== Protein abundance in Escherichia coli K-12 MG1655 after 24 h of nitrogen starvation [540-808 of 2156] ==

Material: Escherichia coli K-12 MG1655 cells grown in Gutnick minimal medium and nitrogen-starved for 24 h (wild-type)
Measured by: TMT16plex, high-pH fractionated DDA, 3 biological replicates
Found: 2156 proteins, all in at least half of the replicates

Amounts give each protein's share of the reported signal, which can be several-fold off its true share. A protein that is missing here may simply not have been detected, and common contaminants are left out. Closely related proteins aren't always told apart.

540. prs – Ribose-phosphate pyrophosphokinase  0.044%
541. dnaN – Beta sliding clamp  0.044%
542. hemN – Oxygen-independent coproporphyrinogen III oxidase  0.044%
543. thiD – Hydroxymethylpyrimidine/phosphomethylpyrimidine kinase  0.044%
544. hemY – Protein HemY  0.044%
545. wrbA – NAD(P)H dehydrogenase (quinone)  0.044%
546. yeeZ – Protein YeeZ  0.044%
547. prmB – Ribosomal protein uL3 glutamine methyltransferase  0.043%
548. yahO – Uncharacterized protein YahO  0.043%
549. cydA – Cytochrome bd-I ubiquinol oxidase subunit 1  0.043%
550. pspA – Phage shock protein A  0.043%
551. lepB – Signal peptidase I  0.043%
552. mscL – Large-conductance mechanosensitive channel  0.043%
553. hisF – Imidazole glycerol phosphate synthase subunit HisF  0.043%
554. uvrC – UvrABC system protein C  0.042%
555. lpxA – Acyl-[acyl-carrier-protein]--UDP-N-acetylglucosamine O-acyltransferase  0.042%
556. ybaL – Putative cation/proton antiporter YbaL  0.042%
557. ptrA – Protease 3  0.042%
558. cpdB – 2',3'-cyclic-nucleotide 2'-phosphodiesterase/3'-nucleotidase  0.042%
559. zinT – Metal-binding protein ZinT  0.042%
560. ompR – DNA-binding dual transcriptional regulator OmpR  0.042%
561. ispA – Farnesyl diphosphate synthase  0.042%
562. gstA – Glutathione S-transferase GstA  0.042%
563. ybiT – Probable ATP-binding protein YbiT  0.042%
564. nagB – Glucosamine-6-phosphate deaminase  0.042%
565. mppA – Periplasmic murein peptide-binding protein MppA  0.041%
566. selB – Selenocysteine-specific elongation factor  0.041%
567. yhjG – AsmA family protein YhjG  0.041%
568. yodD – Uncharacterized protein YodD  0.041%
569. rob – Right origin-binding protein  0.041%
570. ccp – Cytochrome c peroxidase Ccp  0.041%
571. yebC – Probable transcriptional regulatory protein YebC  0.041%
572. livF – High-affinity branched-chain amino acid transport ATP-binding protein LivF  0.041%
573. tyrS – Tyrosine--tRNA ligase  0.041%
574. envC – Murein hydrolase activator EnvC  0.041%
575. pncB – Nicotinate phosphoribosyltransferase  0.041%
576. deoD – Purine nucleoside phosphorylase DeoD-type  0.04%
577. sodB – Superoxide dismutase [Fe]  0.04%
578. mtlA – PTS system mannitol-specific EIICBA component  0.04%
579. modA – Molybdate-binding protein ModA  0.04%
580. copA – Copper-exporting P-type ATPase  0.04%
581. dolP – Outer membrane lipoprotein DolP  0.04%
582. tcyP – L-cystine transporter TcyP  0.04%
583. leuB – 3-isopropylmalate dehydrogenase  0.04%
584. murA – UDP-N-acetylglucosamine 1-carboxyvinyltransferase  0.04%
585. nagA – N-acetylglucosamine-6-phosphate deacetylase  0.04%
586. ychJ – UPF0225 protein YchJ  0.039%
587. cysB – HTH-type transcriptional regulator CysB  0.039%
588. creA – Protein CreA  0.039%
589. dapB – 4-hydroxy-tetrahydrodipicolinate reductase  0.039%
590. slt – Soluble lytic murein transglycosylase  0.039%
591. potB – Spermidine/putrescine transport system permease protein PotB  0.039%
592. rluD – Ribosomal large subunit pseudouridine synthase D  0.039%
593. crl – Sigma factor-binding protein Crl  0.039%
594. ybhC – Putative acyl-CoA thioester hydrolase YbhC  0.039%
595. mscK – Mechanosensitive channel MscK  0.039%
596. hflX – GTPase HflX  0.039%
597. hemX – Protein HemX  0.039%
598. yafC – Uncharacterized HTH-type transcriptional regulator YafC  0.038%
599. rlpA – Endolytic peptidoglycan transglycosylase RlpA  0.038%
600. malE – Maltose/maltodextrin-binding periplasmic protein  0.038%
601. fabG – 3-oxoacyl-[acyl-carrier-protein] reductase FabG  0.038%
602. dhaM – PEP-dependent dihydroxyacetone kinase, phosphoryl donor subunit DhaM  0.038%
603. hchA – Protein/nucleic acid deglycase 1  0.038%
604. nmpC – Putative outer membrane porin protein NmpC  0.038%
605. agp – Glucose-1-phosphatase  0.038%
606. sstT – Serine/threonine transporter SstT  0.038%
607. wbbI – Beta-1,6-galactofuranosyltransferase WbbI  0.038%
608. eda – KHG/KDPG aldolase  0.037%
609. rpe – Ribulose-phosphate 3-epimerase  0.037%
610. rpoN – RNA polymerase sigma-54 factor  0.037%
611. ispB – Octaprenyl diphosphate synthase  0.037%
612. hisG – ATP phosphoribosyltransferase  0.037%
613. pstB – Phosphate import ATP-binding protein PstB  0.037%
614. can – Carbonic anhydrase 2  0.037%
615. yggS – Pyridoxal phosphate homeostasis protein  0.037%
616. yhaK – Pirin-like protein YhaK  0.037%
617. hldE – Bifunctional protein HldE  0.037%
618. ubiK – Ubiquinone biosynthesis accessory factor UbiK  0.037%
619. yfbU – UPF0304 protein YfbU  0.037%
620. ghrB – Glyoxylate/hydroxypyruvate reductase B  0.037%
621. tsr – Methyl-accepting chemotaxis protein I  0.036%
622. tatA – Sec-independent protein translocase protein TatA  0.036%
623. pdeK – Probable cyclic di-GMP phosphodiesterase PdeK  0.036%
624. yqjC – Protein YqjC  0.036%
625. efeO – Iron uptake system component EfeO  0.036%
626. yhhW – Quercetin 2,3-dioxygenase  0.036%
627. ptsP – Phosphoenolpyruvate-dependent phosphotransferase system  0.036%
628. hpt – Hypoxanthine phosphoribosyltransferase  0.036%
629. truD – tRNA pseudouridine synthase D  0.036%
630. gsiA – Glutathione import ATP-binding protein GsiA  0.036%
631. hxpB – Hexitol phosphatase B  0.036%
632. iscR – HTH-type transcriptional regulator IscR  0.036%
633. kdgR – HTH-type transcriptional regulator KdgR  0.036%
634. hisA – 1-(5-phosphoribosyl)-5-[(5-phosphoribosylamino)methylideneamino] imidazole-4-carboxamide isomerase  0.036%
635. apt – Adenine phosphoribosyltransferase  0.036%
636. ftsZ – Cell division protein FtsZ  0.036%
637. fumB – Fumarate hydratase class I, anaerobic  0.036%
638. yccU – Uncharacterized protein YccU  0.035%
639. yfcH – Epimerase family protein YfcH  0.035%
640. clpA – ATP-dependent Clp protease ATP-binding subunit ClpA  0.035%
641. hsdR – Type I restriction enzyme EcoKI endonuclease subunit  0.035%
642. lolB – Outer-membrane lipoprotein LolB  0.035%
643. fabZ – 3-hydroxyacyl-[acyl-carrier-protein] dehydratase FabZ  0.035%
644. glpK – Glycerol kinase  0.035%
645. yhhX – Uncharacterized oxidoreductase YhhX  0.035%
646. mglB – D-galactose/methyl-galactoside binding periplasmic protein MglB  0.035%
647. erfK – Probable L,D-transpeptidase ErfK/SrfK  0.034%
648. proX – Glycine betaine/proline betaine-binding periplasmic protein  0.034%
649. aroK – Shikimate kinase 1  0.034%
650. rmf – Ribosome modulation factor  0.034%
651. dhaL – PEP-dependent dihydroxyacetone kinase, ADP-binding subunit DhaL  0.034%
652. yejK – Nucleoid-associated protein YejK  0.034%
653. btuB – Vitamin B12 transporter BtuB  0.034%
654. yafJ – Putative glutamine amidotransferase YafJ  0.034%
655. pheA – Bifunctional chorismate mutase/prephenate dehydratase  0.034%
656. ypdB – Transcriptional regulatory protein YpdB  0.034%
657. livG – High-affinity branched-chain amino acid transport ATP-binding protein LivG  0.034%
658. fiu – Catecholate siderophore receptor Fiu  0.034%
659. hemE – Uroporphyrinogen decarboxylase  0.034%
660. kdsB – 3-deoxy-manno-octulosonate cytidylyltransferase  0.033%
661. mrdA – Peptidoglycan D,D-transpeptidase MrdA  0.033%
662. frdA – Fumarate reductase flavoprotein subunit  0.033%
663. cirA – Colicin I receptor  0.033%
664. cpxR – Transcriptional regulatory protein CpxR  0.033%
665. tamB – Translocation and assembly module subunit TamB  0.033%
666. pepD – Cytosol non-specific dipeptidase  0.033%
667. ybjD – Uncharacterized protein YbjD  0.033%
668. moaE – Molybdopterin synthase catalytic subunit  0.033%
669. rseP – Regulator of sigma-E protease RseP  0.033%
670. ribF – Bifunctional riboflavin kinase/FMN adenylyltransferase  0.033%
671. yceI – Protein YceI  0.032%
672. pitA – Low-affinity inorganic phosphate transporter PitA  0.032%
673. lysP – Lysine-specific permease LysP  0.032%
674. rsmC – Ribosomal RNA small subunit methyltransferase C  0.032%
675. xseA – Exodeoxyribonuclease 7 large subunit  0.032%
676. yghU – Disulfide-bond oxidoreductase YghU  0.032%
677. ppiC – Peptidyl-prolyl cis-trans isomerase C  0.032%
678. dhaK – PEP-dependent dihydroxyacetone kinase, dihydroxyacetone-binding subunit DhaK  0.032%
679. tdh – L-threonine 3-dehydrogenase  0.032%
680. menA – 1,4-dihydroxy-2-naphthoate octaprenyltransferase  0.032%
681. waaA – 3-deoxy-D-manno-octulosonic acid transferase  0.032%
682. ppnN – Pyrimidine/purine nucleotide 5'-monophosphate nucleosidase  0.032%
683. yibF – Uncharacterized GST-like protein YibF  0.031%
684. uspE – Universal stress protein E  0.031%
685. nusG – Transcription termination/antitermination protein NusG  0.031%
686. damX – Cell division protein DamX  0.031%
687. yfcF – Glutathione S-transferase YfcF  0.031%
688. mltG – Endolytic murein transglycosylase  0.031%
689. fruB – Multiphosphoryl transfer protein  0.031%
690. glnE – Bifunctional glutamine synthetase adenylyltransferase/adenylyl-removing enzyme  0.031%
691. betB – Betaine aldehyde dehydrogenase  0.03%
692. fbp – Fructose-1,6-bisphosphatase class 1  0.03%
693. ycdY – Chaperone protein YcdY  0.03%
694. wzzE – ECA polysaccharide chain length modulation protein  0.03%
695. prfA – Peptide chain release factor RF1  0.03%
696. pncC – Nicotinamide-nucleotide amidohydrolase PncC  0.03%
697. ubiD – 3-octaprenyl-4-hydroxybenzoate carboxy-lyase  0.03%
698. dapF – Diaminopimelate epimerase  0.03%
699. proC – Pyrroline-5-carboxylate reductase  0.03%
700. proP – Proline/betaine transporter  0.03%
701. ygeA – Broad specificity amino-acid racemase YgeA  0.03%
702. argB – Acetylglutamate kinase  0.03%
703. glnL – Sensory histidine kinase/phosphatase NtrB  0.03%
704. putA – Bifunctional protein PutA  0.03%
705. ddlA – D-alanine--D-alanine ligase A  0.03%
706. atpH – ATP synthase subunit delta  0.03%
707. rpmF – Large ribosomal subunit protein bL32  0.03%
708. aroH – Phospho-2-dehydro-3-deoxyheptonate aldolase, Trp-sensitive  0.03%
709. letB – Lipophilic envelope-spanning tunnel protein B  0.03%
710. dicA – HTH-type transcriptional regulator DicA  0.029%
711. metL – Bifunctional aspartokinase/homoserine dehydrogenase 2  0.029%
712. helD – DNA helicase IV  0.029%
713. ribA – GTP cyclohydrolase-2  0.029%
714. aroF – Phospho-2-dehydro-3-deoxyheptonate aldolase, Tyr-sensitive  0.029%
715. yffS – Uncharacterized protein YffS  0.029%
716. hisP – Histidine/lysine/arginine/ornithine transport ATP-binding protein HisP  0.029%
717. yceD – Large ribosomal RNA subunit accumulation protein YceD  0.029%
718. era – GTPase Era  0.029%
719. mdoD – Glucans biosynthesis protein D  0.029%
720. gstB – Glutathione S-transferase GstB  0.029%
721. fliF – Flagellar M-ring protein  0.028%
722. tamA – Translocation and assembly module subunit TamA  0.028%
723. tolA – Tol-Pal system protein TolA  0.028%
724. cysH – Phosphoadenosine 5'-phosphosulfate reductase  0.028%
725. minD – Septum site-determining protein MinD  0.028%
726. cueO – Multicopper oxidase CueO  0.028%
727. alaC – Glutamate-pyruvate aminotransferase AlaC  0.028%
728. coaBC – Coenzyme A biosynthesis bifunctional protein CoaBC  0.028%
729. fumD – Fumarase D  0.028%
730. yqjK – Uncharacterized protein YqjK  0.028%
731. iscA – Iron-binding protein IscA  0.028%
732. yjiA – Zinc chaperone YjiA  0.027%
733. argR – Arginine repressor  0.027%
734. lapB – Lipopolysaccharide assembly protein B  0.027%
735. glpR – Glycerol-3-phosphate regulon repressor  0.027%
736. hfq – RNA-binding protein Hfq  0.027%
737. hemA – Glutamyl-tRNA reductase  0.027%
738. gloA – Lactoylglutathione lyase  0.027%
739. frmR – Transcriptional repressor FrmR  0.027%
740. focA – Formate channel FocA  0.027%
741. rffG – dTDP-glucose 4,6-dehydratase 2  0.026%
742. hxpA – Hexitol phosphatase A  0.026%
743. yebE – Inner membrane protein YebE  0.026%
744. glgA – Glycogen synthase  0.026%
745. mrcA – Penicillin-binding protein 1A  0.026%
746. dsbC – Thiol:disulfide interchange protein DsbC  0.026%
747. gss – Bifunctional glutathionylspermidine synthetase/amidase  0.026%
748. pth – Peptidyl-tRNA hydrolase  0.026%
749. trxB – Thioredoxin reductase  0.026%
750. zapG – Z-ring associated protein G  0.026%
751. yidC – Membrane protein insertase YidC  0.026%
752. loiP – Metalloprotease LoiP  0.026%
753. trmA – tRNA/tmRNA (uracil-C(5))-methyltransferase  0.026%
754. seqA – Negative modulator of initiation of replication  0.025%
755. fabH – Beta-ketoacyl-[acyl-carrier-protein] synthase III  0.025%
756. skp – Chaperone protein Skp  0.025%
757. rsmI – Ribosomal RNA small subunit methyltransferase I  0.025%
758. mnmA – tRNA-specific 2-thiouridylase MnmA  0.025%
759. gabT – 4-aminobutyrate aminotransferase GabT  0.025%
760. dgt – Deoxyguanosinetriphosphate triphosphohydrolase  0.025%
761. ybiB – Uncharacterized protein YbiB  0.025%
762. lptG – Lipopolysaccharide export system permease protein LptG  0.025%
763. grxC – Glutaredoxin 3  0.025%
764. ycjX – Ras-like GTPase YcjX  0.025%
765. hdeA – Acid stress chaperone HdeA  0.025%
766. galE – UDP-glucose 4-epimerase  0.025%
767. ycbZ – Putative Lon protease homolog  0.025%
768. luxS – S-ribosylhomocysteine lyase  0.025%
769. ybaA – Uncharacterized protein YbaA  0.025%
770. fadJ – Fatty acid oxidation complex subunit alpha  0.025%
771. galK – Galactokinase  0.025%
772. ibpA – Small heat shock protein IbpA  0.025%
773. mscS – Small-conductance mechanosensitive channel  0.025%
774. ydhR – Putative monooxygenase YdhR  0.025%
775. nuoE – NADH-quinone oxidoreductase subunit E  0.025%
776. raiA – Ribosome-associated inhibitor A  0.025%
777. yidA – Sugar phosphatase YidA  0.025%
778. zntA – Zinc/cadmium/lead-transporting P-type ATPase  0.025%
779. ymdB – O-acetyl-ADP-ribose deacetylase  0.024%
780. cdd – Cytidine deaminase  0.024%
781. trxC – Thioredoxin 2  0.024%
782. yfeY – Uncharacterized protein YfeY  0.024%
783. rcsF – Outer membrane lipoprotein RcsF  0.024%
784. hdhA – 7alpha-hydroxysteroid dehydrogenase  0.024%
785. emrA – Multidrug export protein EmrA  0.024%
786. pepQ – Xaa-Pro dipeptidase  0.024%
787. yciH – Uncharacterized protein YciH  0.024%
788. dksA – RNA polymerase-binding transcription factor DksA  0.024%
789. amyA – Cytoplasmic alpha-amylase  0.024%
790. eptC – Phosphoethanolamine transferase EptC  0.024%
791. glnB – Nitrogen regulatory protein P-II 1  0.024%
792. mraZ – Transcriptional regulator MraZ  0.024%
793. msbA – ATP-dependent lipid A-core flippase  0.024%
794. fxsA – UPF0716 protein FxsA  0.024%
795. ybbJ – Inner membrane protein YbbJ  0.024%
796. rpsN – Small ribosomal subunit protein uS14  0.024%
797. yecA – Uncharacterized protein YecA  0.024%
798. nudC – NAD-capped RNA hydrolase NudC  0.024%
799. yjbR – Uncharacterized protein YjbR  0.024%
800. mdtE – Multidrug resistance protein MdtE  0.024%
801. bepA – Beta-barrel assembly-enhancing protease  0.024%
802. fic – Probable protein adenylyltransferase Fic  0.024%
803. yciO – Uncharacterized protein YciO  0.024%
804. queF – NADPH-dependent 7-cyano-7-deazaguanine reductase  0.024%
805. metK – S-adenosylmethionine synthase  0.024%
806. metB – Cystathionine gamma-synthase  0.024%
807. yggX – Probable Fe(2+)-trafficking protein  0.024%
808. ftsA – Cell division protein FtsA  0.024%